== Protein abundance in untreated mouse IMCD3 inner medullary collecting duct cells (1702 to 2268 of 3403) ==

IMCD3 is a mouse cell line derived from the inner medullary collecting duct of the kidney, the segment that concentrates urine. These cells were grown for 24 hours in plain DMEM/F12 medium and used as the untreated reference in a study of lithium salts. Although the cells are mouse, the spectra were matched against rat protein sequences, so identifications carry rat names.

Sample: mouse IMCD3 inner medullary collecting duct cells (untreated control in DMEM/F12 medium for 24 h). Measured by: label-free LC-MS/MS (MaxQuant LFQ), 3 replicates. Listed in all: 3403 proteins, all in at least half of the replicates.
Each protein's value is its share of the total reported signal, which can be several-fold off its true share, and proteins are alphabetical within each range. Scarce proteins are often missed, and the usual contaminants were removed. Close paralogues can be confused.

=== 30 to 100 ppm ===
A1m Alpha-1-macroglobulin
Abcb6 ATP-binding cassette sub-family B member 6
Abhd1 Protein ABHD1
Abhd10 Palmitoyl-protein thioesterase ABHD10, mitochondrial
Abhd14b Putative protein-lysine deacylase ABHD14B
Abhd17b Alpha/beta hydrolase domain-containing protein 17B
Abhd5 1-acylglycerol-3-phosphate O-acyltransferase ABHD5
Abi1 Abl interactor 1
Abt1 Activator of basal transcription 1
Acad11 Acyl-CoA dehydrogenase family member 11
Acd Adrenocortical dysplasia protein homolog
Adam17 Disintegrin and metalloproteinase domain-containing protein 17
Adcy6 Adenylate cyclase type 6
Adi1 Acireductone dioxygenase
Ahcyl1 S-adenosylhomocysteine hydrolase-like protein 1
Aip AH receptor-interacting protein
Akap7 A-kinase anchor protein 7 isoforms delta and gamma
Akr1b7 Aldo-keto reductase family 1 member B7
Aldh5a1 Succinate-semialdehyde dehydrogenase, mitochondrial
Alkbh5 RNA demethylase ALKBH5
Ampd2 AMP deaminase 2
Anapc5 Anaphase-promoting complex subunit 5
Ankle2 Ankyrin repeat and LEM domain-containing protein 2
Ap1m1 AP-1 complex subunit mu-1
Arfrp1 ADP-ribosylation factor-related protein 1
Arhgap29 Rho GTPase-activating protein 29
Arl6ip4 ADP-ribosylation factor-like protein 6-interacting protein 4
Arsk Arylsulfatase K
Asah2 Neutral ceramidase
Ascc3 Activating signal cointegrator 1 complex subunit 3
Asl Argininosuccinate lyase
Asns Asparagine synthetase [glutamine-hydrolyzing]
Atl1 Atlastin-1
Atox1 Copper transport protein ATOX1
Atp2c1 Calcium-transporting ATPase type 2C member 1
Atp5mc1 ATP synthase F(0) complex subunit C1, mitochondrial
Atp7a Copper-transporting ATPase 1
Atp9b Probable phospholipid-transporting ATPase IIB
Atrn Attractin
Aurka Aurora kinase A
B4galnt1 Beta-1,4 N-acetylgalactosaminyltransferase 1
B4galt3 Beta-1,4-galactosyltransferase 3
Babam1 BRISC and BRCA1-A complex member 1
Babam2 BRISC and BRCA1-A complex member 2
Baiap2l1 BAR/IMD domain-containing adapter protein 2-like 1
Bckdhb 2-oxoisovalerate dehydrogenase subunit beta, mitochondrial
Bcl2 Apoptosis regulator Bcl-2
Bcl2l11 Bcl-2-like protein 11
Bet1 BET1 homolog
Bhmt Betaine--homocysteine S-methyltransferase 1
Bin1 Myc box-dependent-interacting protein 1
Brd2 Bromodomain-containing protein 2
Bud13 BUD13 homolog
C1galt1c1 C1GALT1-specific chaperone 1
Ca2 Carbonic anhydrase 2
Ca5b Carbonic anhydrase 5B, mitochondrial
Cand2 Cullin-associated NEDD8-dissociated protein 2
Cap1 Adenylyl cyclase-associated protein 1
Capn5 Calpain-5
Casp3 Caspase-3
Cbr4 3-oxoacyl-[acyl-carrier-protein] reductase
Cc2d1a Coiled-coil and C2 domain-containing protein 1A
Ccdc86 Coiled-coil domain-containing protein 86
Ccdc90b Coiled-coil domain-containing protein 90B, mitochondrial
Ccs Copper chaperone for superoxide dismutase
Cd14 Monocyte differentiation antigen CD14
Cdc42ep1 Cdc42 effector protein 1
Cdca7l Cell division cycle-associated 7-like protein
Cdca8 Borealin
Cdk12 Cyclin-dependent kinase 12
Cdk5 Cyclin-dependent kinase 5
Cdk7 Cyclin-dependent kinase 7
Cdk9 Cyclin-dependent kinase 9
Cdkn2aip CDKN2A-interacting protein
Cdyl Chromodomain Y-like protein
Cebpb CCAAT/enhancer-binding protein beta
Celsr3 Cadherin EGF LAG seven-pass G-type receptor 3
Cfap206 Cilia- and flagella-associated protein 206
Chd6 Chromodomain-helicase-DNA-binding protein 6
Chdh Choline dehydrogenase, mitochondrial
Chid1 Chitinase domain-containing protein 1
Chmp3 Charged multivesicular body protein 3
Chmp5 Charged multivesicular body protein 5
Chtop Chromatin target of PRMT1 protein
Clcn3 H(+)/Cl(-) exchange transporter 3
Clcn4 H(+)/Cl(-) exchange transporter 4
Clic4 Chloride intracellular channel protein 4
Cltb Clathrin light chain B
Cmas N-acylneuraminate cytidylyltransferase
Cmss1 Protein CMSS1
Cmtr1 Cap-specific mRNA (nucleoside-2'-O-)-methyltransferase 1
Cnnm4 Metal transporter CNNM4
Copg1 Coatomer subunit gamma-1
Cops2 COP9 signalosome complex subunit 2
Cops8 COP9 signalosome complex subunit 8
Coro1a Coronin-1A
Coro1b Coronin-1B
Coro7 Coronin-7
Cpq Carboxypeptidase Q
Cps1 Carbamoyl-phosphate synthase [ammonia], mitochondrial
Crebbp Histone lysine acetyltransferase CREBBP
Csnk2b Casein kinase II subunit beta
Csrp1 Cysteine and glycine-rich protein 1
Ctdnep1 CTD nuclear envelope phosphatase 1
Ctps2 CTP synthase 2
Ctsl Procathepsin L
Cux1 Homeobox protein cut-like 1
Cwc27 Spliceosome-associated protein CWC27 homolog
Cyba Cytochrome b-245 light chain
Cyld Ubiquitin carboxyl-terminal hydrolase CYLD
Cyth1 Cytohesin-1
Dcps m7GpppX diphosphatase
Dctn1 Dynactin subunit 1
Dctn4 Dynactin subunit 4
Ddt D-dopachrome decarboxylase
Dhfr Dihydrofolate reductase
Dhx36 ATP-dependent DNA/RNA helicase DHX36
Dhx40 Probable ATP-dependent RNA helicase DHX40
Diaph1 Protein diaphanous homolog 1
Dmac2l ATP synthase subunit s, mitochondrial
Dnajb6 DnaJ homolog subfamily B member 6
Dnajc16 DnaJ homolog subfamily C member 16
Dnajc3 DnaJ homolog subfamily C member 3
Dnajc5 DnaJ homolog subfamily C member 5
Dnm2 Dynamin-2
Dnttip1 Deoxynucleotidyltransferase terminal-interacting protein 1
Dpep1 Dipeptidase 1
Drap1 Dr1-associated corepressor
Dtnb Dystrobrevin beta
Dus3l tRNA-dihydrouridine(47) synthase [NAD(P)(+)]-like
Dync1i2 Cytoplasmic dynein 1 intermediate chain 2
Dyrk1a Dual specificity tyrosine-phosphorylation-regulated kinase 1A
Dzip1l Cilium assembly protein DZIP1L
Echdc1 Ethylmalonyl-CoA decarboxylase
Edf1 Endothelial differentiation-related factor 1
Ehd2 EH domain-containing protein 2
Ei24 Etoposide-induced protein 2.4 homolog
Eif2b2 Translation initiation factor eIF2B subunit beta
Eif2b3 Translation initiation factor eIF2B subunit gamma
Eif2s3 Eukaryotic translation initiation factor 2 subunit 3, X-linked
Eipr1 EARP and GARP complex-interacting protein 1
Epha6 Ephrin type-A receptor 6
Erbb3 Receptor tyrosine-protein kinase erbB-3
Esf1 ESF1 homolog
Exoc2 Exocyst complex component 2
Exoc3 Exocyst complex component 3
Exoc8 Exocyst complex component 8
Fahd2a Oxaloacetate tautomerase Fahd2a, mitochondrial
Fam32a Protein FAM32A
Fars2 Phenylalanine--tRNA ligase, mitochondrial
Fat3 Protocadherin Fat 3
Fbxo11 F-box only protein 11
Fdft1 Squalene synthase
Fgd4 FYVE, RhoGEF and PH domain-containing protein 4
Fhl1 Four and a half LIM domains protein 1
Fhl2 Four and a half LIM domains protein 2
Fnbp1l Formin-binding protein 1-like
Fuca1 Tissue alpha-L-fucosidase
Furin Furin
Fut11 GDP-fucose protein O-fucosyltransferase 4
Fzd2 Frizzled-2
Gabarapl1 Gamma-aminobutyric acid receptor-associated protein-like 1
Gak Cyclin-G-associated kinase
Galnt1 Polypeptide N-acetylgalactosaminyltransferase 1
Galnt10 Polypeptide N-acetylgalactosaminyltransferase 10
Galnt7 N-acetylgalactosaminyltransferase 7
Gatm Glycine amidinotransferase, mitochondrial
Gcc2 GRIP and coiled-coil domain-containing protein 2
Gclm Glutamate--cysteine ligase regulatory subunit
Gdi1 Rab GDP dissociation inhibitor alpha
Gemin2 Gem-associated protein 2
Get1 Guided entry of tail-anchored proteins factor 1
Ggcx Vitamin K-dependent gamma-carboxylase
Ggt1 Glutathione hydrolase 1 proenzyme
Gins4 DNA replication complex GINS protein SLD5
Gipc1 PDZ domain-containing protein GIPC1
Gjc1 Gap junction gamma-1 protein
Gle1 mRNA export factor GLE1
GLTP Glycolipid transfer protein
Gmfb Glia maturation factor beta
Golim4 Golgi integral membrane protein 4
Golph3l Golgi phosphoprotein 3-like
Gorab RAB6-interacting golgin
Gorasp1 Golgi reassembly-stacking protein 1
Got1 Aspartate aminotransferase, cytoplasmic
Gpam Glycerol-3-phosphate acyltransferase 1, mitochondrial
Gpc1 Glypican-1
Gpd1 Glycerol-3-phosphate dehydrogenase [NAD(+)], cytoplasmic
Gphn Gephyrin
Gps1 COP9 signalosome complex subunit 1
Gpx4 Phospholipid hydroperoxide glutathione peroxidase
Grwd1 Glutamate-rich WD repeat-containing protein 1
Gstz1 Maleylacetoacetate isomerase
Gtf2f1 General transcription factor IIF subunit 1
Gtf2h2 General transcription factor IIH subunit 2
Gxylt1 Glucoside xylosyltransferase 1
Gyg1 Glycogenin-1
Hdgfl2 Hepatoma-derived growth factor-related protein 2
Hexb Beta-hexosaminidase subunit beta
Hgs Hepatocyte growth factor-regulated tyrosine kinase substrate
Higd1a HIG1 domain family member 1A, mitochondrial
Hmgcr 3-hydroxy-3-methylglutaryl-coenzyme A reductase
Hmgcs1 Hydroxymethylglutaryl-CoA synthase, cytoplasmic
Hnf1b Hepatocyte nuclear factor 1-beta
Homer3 Homer protein homolog 3
Hsd17b11 Estradiol 17-beta-dehydrogenase 11
Hspa14 Heat shock 70 kDa protein 14
Hspbp1 Hsp70-binding protein 1
Huwe1 E3 ubiquitin-protein ligase HUWE1
Igbp1 Immunoglobulin-binding protein 1
Il17re Interleukin-17 receptor E
Il1rap Interleukin-1 receptor accessory protein
Impdh1 Inosine-5'-monophosphate dehydrogenase 1
Ino80c INO80 complex subunit C
Inppl1 Phosphatidylinositol 3,4,5-trisphosphate 5-phosphatase 2
Ints12 Integrator complex subunit 12
Irf2bpl Probable E3 ubiquitin-protein ligase IRF2BPL
Ist1 IST1 homolog
Itm2b Integral membrane protein 2B
Itpa Inosine triphosphate pyrophosphatase
Itpr2 Inositol 1,4,5-trisphosphate-gated calcium channel ITPR2
Jagn1 Protein jagunal homolog 1
Junb Transcription factor JunB
Jund Transcription factor JunD
Kank2 KN motif and ankyrin repeat domain-containing protein 2
Kansl3 KAT8 regulatory NSL complex subunit 3
Kat5 Histone acetyltransferase KAT5
Kat6a Histone acetyltransferase KAT6A
Kcnab3 Voltage-gated potassium channel subunit beta-3
Kcnk1 Potassium channel subfamily K member 1
Kdelr1 ER lumen protein-retaining receptor 1
Kidins220 Kinase D-interacting substrate of 220 kDa
Kmt5b Histone-lysine N-methyltransferase KMT5B
Kmt5c Histone-lysine N-methyltransferase KMT5C
Kras GTPase KRas
Kyat3 Kynurenine--oxoglutarate transaminase 3
Lactb2 Endoribonuclease LACTB2
Lamb2 Laminin subunit beta-2
Ldlr Low-density lipoprotein receptor
Lef1 Lymphoid enhancer-binding factor 1
Lgals3 Galectin-3
Llgl1 Lethal(2) giant larvae protein homolog 1
Lmf2 Lipase maturation factor 2
Lpcat2 Lysophosphatidylcholine acyltransferase 2
Lrif1 Ligand-dependent nuclear receptor-interacting factor 1
Lrrc57 Leucine-rich repeat-containing protein 57
Lrrc8e Volume-regulated anion channel subunit LRRC8E
Lsr Lipolysis-stimulated lipoprotein receptor
Lypla1 Acyl-protein thioesterase 1
Lypla2 Acyl-protein thioesterase 2
Lyrm2 LYR motif-containing protein 2
Mafg Transcription factor MafG
Magi1 Membrane-associated guanylate kinase, WW and PDZ domain-containing protein 1
Mapk3 Mitogen-activated protein kinase 3
Mapk8 Mitogen-activated protein kinase 8
Mapkap1 Target of rapamycin complex 2 subunit MAPKAP1
Mapkapk3 MAP kinase-activated protein kinase 3
Mark3 MAP/microtubule affinity-regulating kinase 3
Mat2b Methionine adenosyltransferase 2 subunit beta
Max Protein max
Mbnl2 Muscleblind-like protein 2
Mboat2 Membrane-bound glycerophospholipid O-acyltransferase 2
Me1 NADP-dependent malic enzyme
Med4 Mediator of RNA polymerase II transcription subunit 4
Men1 Menin
Metap2 Methionine aminopeptidase 2
Mff Mitochondrial fission factor
Mfn2 Mitofusin-2
Mgrn1 E3 ubiquitin-protein ligase MGRN1
Mink1 Misshapen-like kinase 1
Mlh1 DNA mismatch repair protein Mlh1
Mob4 MOB-like protein phocein
Mospd1 Motile sperm domain-containing protein 1
Mpdz Multiple PDZ domain protein
Mphosph8 M-phase phosphoprotein 8
Mpp2 MAGUK p55 subfamily member 2
Mppe1 Metallophosphoesterase 1
Mrpl2 Large ribosomal subunit protein uL2m
Mrpl3 Large ribosomal subunit protein uL3m
Msrb2 Methionine-R-sulfoxide reductase B2, mitochondrial
Mterf3 Transcription termination factor 3, mitochondrial
Mtfmt Methionyl-tRNA formyltransferase, mitochondrial
Mtfr1l Mitochondrial fission regulator 1-like
Mtor Serine/threonine-protein kinase mTOR
Mtpn Myotrophin
Mus81 Structure-specific endonuclease subunit MUS81
Mvb12a Multivesicular body subunit 12A
Myo1a Unconventional myosin-Ia
Myzap Myocardial zonula adherens protein
N4bp3 Nedd4 binding protein 3
Naa11 N-alpha-acetyltransferase 11
Naa25 N-alpha-acetyltransferase 25, NatB auxiliary subunit
Nae1 NEDD8-activating enzyme E1 regulatory subunit
Nap1l4 Nucleosome assembly protein 1-like 4
Ncs1 Neuronal calcium sensor 1
Ndst1 Bifunctional heparan sulfate N-deacetylase/N-sulfotransferase 1
Ndufaf6 NADH dehydrogenase (ubiquinone) complex I, assembly factor 6
Nf2 Merlin
Nfkb1 Nuclear factor NF-kappa-B p105 subunit
Ngrn Neugrin
Nherf2 Na(+)/H(+) exchange regulatory cofactor NHE-RF2
Niban1 Protein Niban 1
Nip7 60S ribosome subunit biogenesis protein NIP7 homolog
Nit1 Deaminated glutathione amidase
Nme6 Nucleoside diphosphate kinase 6
Nmt1 Glycylpeptide N-tetradecanoyltransferase 1
Nploc4 Nuclear protein localization protein 4 homolog
Npr2 Atrial natriuretic peptide receptor 2
Nr2f6 Nuclear receptor subfamily 2 group F member 6
Nsa2 Ribosome biogenesis protein NSA2 homolog
Nt5c2 Cytosolic purine 5'-nucleotidase
Ntmt1 N-terminal Xaa-Pro-Lys N-methyltransferase 1
Nudc Nuclear migration protein nudC
Nudcd2 NudC domain-containing protein 2
Nudt2 Bis(5'-nucleosyl)-tetraphosphatase [asymmetrical]
Nudt5 ADP-sugar pyrophosphatase
Numb Protein numb homolog
Nup50 Nuclear pore complex protein Nup50
Ocln Occludin
Orc3 Origin recognition complex subunit 3
Ormdl3 ORM1-like protein 3
Osbpl1a Oxysterol-binding protein-related protein 1
Oxsr1 Serine/threonine-protein kinase OSR1
P02262 Histone H2A type 1
P2rx4 P2X purinoceptor 4
P3h4 Endoplasmic reticulum protein SC65
Pacsin2 Protein kinase C and casein kinase substrate in neurons 2 protein
Pag1 Phosphoprotein associated with glycosphingolipid-enriched microdomains 1
Palld Palladin
Palm Paralemmin-1
Pawr PRKC apoptosis WT1 regulator protein
Pclaf PCNA-associated factor
Pcolce Procollagen C-endopeptidase enhancer 1
Pdap1 28 kDa heat- and acid-stable phosphoprotein
Pdcd4 Programmed cell death protein 4
Pdcl Phosducin-like protein
Pdcl3 Phosducin-like protein 3
Pdss2 All trans-polyprenyl-diphosphate synthase PDSS2
Pea15 Astrocytic phosphoprotein PEA-15
Pebp1 Phosphatidylethanolamine-binding protein 1
Pecr Peroxisomal trans-2-enoyl-CoA reductase
Pepd Xaa-Pro dipeptidase
Pex6 Peroxisomal ATPase PEX6
Pfdn2 Prefoldin subunit 2
Pfkl ATP-dependent 6-phosphofructokinase, liver type
Pgap1 GPI inositol-deacylase
Pgls 6-phosphogluconolactonase
Phax Phosphorylated adapter RNA export protein
Phf20l1 PHD finger protein 20-like protein 1
Piezo1 Piezo-type mechanosensitive ion channel component 1
Pip4p2 Type 2 phosphatidylinositol 4,5-bisphosphate 4-phosphatase
Pip5k1a Phosphatidylinositol 4-phosphate 5-kinase type-1 alpha
Pitpnb Phosphatidylinositol transfer protein beta isoform
Pkn2 Serine/threonine-protein kinase N2
Plekhh3 Pleckstrin homology domain-containing family H member 3
Plscr1 Phospholipid scramblase 1
Plxna3 Plexin-A3
Pnp Purine nucleoside phosphorylase
Pnpla7 Patatin-like phospholipase domain-containing protein 7
Pnpla8 Calcium-independent phospholipase A2-gamma
Polb DNA polymerase beta
Polr1a DNA-directed RNA polymerase I subunit RPA1
Polr1b DNA-directed RNA polymerase I subunit RPA2
Pomgnt1 Protein O-linked-mannose beta-1,2-N-acetylglucosaminyltransferase 1
Pomgnt2 Protein O-linked-mannose beta-1,4-N-acetylglucosaminyltransferase 2
Ppat Amidophosphoribosyltransferase
Ppme1 Protein phosphatase methylesterase 1
Ppp1r9b Neurabin-2
Ppp3ca Protein phosphatase 3 catalytic subunit alpha
Ppp3cb Serine/threonine-protein phosphatase 2B catalytic subunit beta isoform
Prim2 DNA primase large subunit
Prkag1 5'-AMP-activated protein kinase subunit gamma-1
Prkar2a cAMP-dependent protein kinase type II-alpha regulatory subunit
Prkcd Protein kinase C delta type
Prkra Interferon-inducible double-stranded RNA-dependent protein kinase activator A
Prmt1 Protein arginine N-methyltransferase 1
Prorp Mitochondrial ribonuclease P catalytic subunit
Prps1 Ribose-phosphate pyrophosphokinase 1
Prss8 Prostasin
Psen1 Presenilin-1
Psmb4 Proteasome subunit beta type-4
Psmb5 Proteasome subunit beta type-5
Psmb6 Proteasome subunit beta type-6
Psph Phosphoserine phosphatase
Ptges3 Prostaglandin E synthase 3
Ptk2 Focal adhesion kinase 1
Ptpn2 Tyrosine-protein phosphatase non-receptor type 2
Ptprf Receptor-type tyrosine-protein phosphatase F
Ptprs Receptor-type tyrosine-protein phosphatase S
Pxn Paxillin
Q5U2Q3 Ester hydrolase C11orf54 homolog
Q5XII8 Protein C1orf43 homolog
Rab11a Ras-related protein Rab-11A
Rab11fip1 Rab11 family-interacting protein 1
Rab13 Ras-related protein Rab-13
Rab19 Ras-related protein Rab-19
Rab34 Ras-related protein Rab-34
Rassf2 Ras association domain-containing protein 2
Rbm34 RNA-binding protein 34
Rbm45 RNA-binding protein 45
Rbmx2 RNA-binding motif protein, X-linked 2
Reep4 Receptor expression-enhancing protein 4
Rere Arginine-glutamic acid dipeptide repeats protein
Retreg2 Reticulophagy regulator 2
Rfx2 DNA-binding protein RFX2
Rhbdf1 Inactive rhomboid protein 1
Rheb GTP-binding protein Rheb
Ring1 E3 ubiquitin-protein ligase RING1
Riox2 Ribosomal oxygenase 2
Rnf13 E3 ubiquitin-protein ligase RNF13
Rnf40 E3 ubiquitin-protein ligase BRE1B
Rnpc3 RNA-binding region-containing protein 3
Rock2 Rho-associated protein kinase 2
Rpap3 RNA polymerase II-associated protein 3
Rpl36a Large ribosomal subunit protein eL42
Rpusd4 Pseudouridylate synthase RPUSD4, mitochondrial
Rrm2 Ribonucleoside-diphosphate reductase subunit M2
Rrp8 Ribosomal RNA-processing protein 8
Rsl24d1 Probable ribosome biogenesis protein RLP24
Runx1 Runt-related transcription factor 1
Saraf Store-operated calcium entry-associated regulatory factor
Sardh Sarcosine dehydrogenase, mitochondrial
Sarnp SAP domain-containing ribonucleoprotein
Sbds Ribosome maturation protein SBDS
Scaf8 SR-related and CTD-associated factor 8
Scamp5 Secretory carrier-associated membrane protein 5
Scap Sterol regulatory element-binding protein cleavage-activating protein
Scarb2 Lysosome membrane protein 2
Sdad1 Protein SDA1 homolog
Sdf4 45 kDa calcium-binding protein
Sdhd Succinate dehydrogenase [ubiquinone] cytochrome b small subunit, mitochondrial
Selenot Thioredoxin reductase-like selenoprotein T
Sema5a Semaphorin-5A
Septin10 Septin-10
Septin8 Septin-8
Serpine1 Plasminogen activator inhibitor 1
Sfxn5 Sideroflexin-5
Sgta Small glutamine-rich tetratricopeptide repeat-containing protein alpha
Sh3bp4 SH3 domain-binding protein 4
Sh3glb1 Endophilin-B1
Shc1 SHC-transforming protein 1
Shroom2 Protein Shroom2
Siae Sialate O-acetylesterase
Sigirr Single Ig IL-1-related receptor
Sil1 Nucleotide exchange factor SIL1
Slc12a5 Solute carrier family 12 member 5
Slc15a4 Solute carrier family 15 member 4
Slc1a5 Neutral amino acid transporter B(0)
Slc25a15 Mitochondrial ornithine transporter 1
Slc25a16 Solute carrier family 25 member 16
Slc25a19 Mitochondrial thiamine pyrophosphate carrier
Slc25a40 Mitochondrial glutathione transporter SLC25A40
Slc25a51 Mitochondrial nicotinamide adenine dinucleotide transporter SLC25A51
Slc27a1 Long-chain fatty acid transport protein 1
Slc30a1 Proton-coupled zinc antiporter SLC30A1
Slc35b1 Solute carrier family 35 member B1
Slc35e1 Solute carrier family 35 member E1
Slc38a2 Sodium-coupled neutral amino acid symporter 2
Slc44a1 Choline transporter-like protein 1
Slc44a3 Choline transporter-like protein 3
Slc4a8 Electroneutral sodium bicarbonate exchanger 1
Slc6a6 Sodium- and chloride-dependent taurine transporter
Slit2 Slit homolog 2 protein
Slk STE20-like serine/threonine-protein kinase
Slu7 Pre-mRNA-splicing factor SLU7
Smad3 Mothers against decapentaplegic homolog 3
Smpd2 Sphingomyelin phosphodiesterase 2
Snapin SNARE-associated protein Snapin
Snip1 Smad nuclear interacting protein 1
Snx1 Sorting nexin-1
Snx16 Sorting nexin-16
Soat1 Sterol O-acyltransferase 1
Sort1 Sortilin
Specc1l Cytospin-A
Spin1 Spindlin-1
Sptlc1 Serine palmitoyltransferase 1
Srebf2 Sterol regulatory element-binding protein 2
St3gal5 Lactosylceramide alpha-2,3-sialyltransferase
St7 Suppressor of tumorigenicity 7 protein
Stam2 Signal transducing adapter molecule 2
Stk16 Serine/threonine-protein kinase 16
Strn Striatin
Stx12 Syntaxin-12
Stx3 Syntaxin-3
Stx4 Syntaxin-4
Sugp1 SURP and G-patch domain-containing protein 1
Sumo1 Small ubiquitin-related modifier 1
Sumo2 Small ubiquitin-related modifier 2
Supt20h Transcription factor SPT20 homolog
Synpo Synaptopodin
Tacstd2 Tumor-associated calcium signal transducer 2
Tada1 Transcriptional adapter 1
Tada3 Transcriptional adapter 3
Taf6 Transcription initiation factor TFIID subunit 6
Taok2 Serine/threonine-protein kinase TAO2
Tbca Tubulin-specific chaperone A
Tbpl2 TATA box-binding protein-like 2
Tcn2 Transcobalamin-2
Tefm Transcription elongation factor, mitochondrial
Tes Testin
Tfb2m Dimethyladenosine transferase 2, mitochondrial
Them4 Acyl-coenzyme A thioesterase THEM4
Thop1 Thimet oligopeptidase
Thyn1 Thymocyte nuclear protein 1
Timm17a Mitochondrial import inner membrane translocase subunit Tim17-A
Tipin TIMELESS-interacting protein
Tlcd1 TLC domain-containing protein 1
Tm7sf3 Transmembrane 7 superfamily member 3
Tmem135 Transmembrane protein 135
Tmem168 Transmembrane protein 168
Tmem177 Transmembrane protein 177
Tmem245 Transmembrane protein 245
Tmem41b Transmembrane protein 41B
Tmsb4x Thymosin beta-4
Tollip Toll-interacting protein
Tomm34 Mitochondrial import receptor subunit TOM34
Tor1a Torsin-1A
Tor3a Torsin-3A
Tpbg Trophoblast glycoprotein
Tpst1 Protein-tyrosine sulfotransferase 1
Tpst2 Protein-tyrosine sulfotransferase 2
Trappc3 Trafficking protein particle complex subunit 3
Trio Triple functional domain protein
Trip10 Cdc42-interacting protein 4
Trip13 Pachytene checkpoint protein 2 homolog
Trmu Mitochondrial tRNA-specific 2-thiouridylase 1
Trub2 Pseudouridylate synthase TRUB2, mitochondrial
Ttc17 Tetratricopeptide repeat protein 17
Twf1 Twinfilin-1
Txn Thioredoxin
Txndc9 Thioredoxin domain-containing protein 9
Txnip Thioredoxin-interacting protein
Tyms Thymidylate synthase
Ube4a Ubiquitin conjugation factor E4 A
Ugdh UDP-glucose 6-dehydrogenase
Unc119 Protein unc-119 homolog A
Urod Uroporphyrinogen decarboxylase
Usp48 Ubiquitin carboxyl-terminal hydrolase 48
Utp25 U3 small nucleolar RNA-associated protein 25 homolog
Uxs1 UDP-glucuronic acid decarboxylase 1
Vac14 Protein VAC14 homolog
Vldlr Very low-density lipoprotein receptor
Vma12 Vacuolar ATPase assembly protein VMA12
Vmp1 Vacuole membrane protein 1
Vps25 Vacuolar protein-sorting-associated protein 25
Vps28 Vacuolar protein sorting-associated protein 28 homolog
Vps29 Vacuolar protein sorting-associated protein 29
Vps36 Vacuolar protein-sorting-associated protein 36
Vps4a Vacuolar protein sorting-associated protein 4A
Vwa5a von Willebrand factor A domain-containing protein 5A
Wars1 Tryptophan--tRNA ligase, cytoplasmic
Washc1 WASH complex subunit 1
Wasl Actin nucleation-promoting factor WASL
Wdr26 WD repeat-containing protein 26
Wdr89 WD repeat-containing protein 89
Xpnpep1 Xaa-Pro aminopeptidase 1
Xylt2 Xylosyltransferase 2
Ybx3 Y-box-binding protein 3
Yif1b Protein YIF1B
Ykt6 Synaptobrevin homolog YKT6
Zc3h14 Zinc finger CCCH domain-containing protein 14
Zhx2 Zinc fingers and homeoboxes protein 2
Znf148 Zinc finger protein 148
Znf384 Zinc finger protein 384
Znf518a Zinc finger protein 518A
Zranb2 Zinc finger Ran-binding domain-containing protein 2
Zw10 Centromere/kinetochore protein zw10 homolog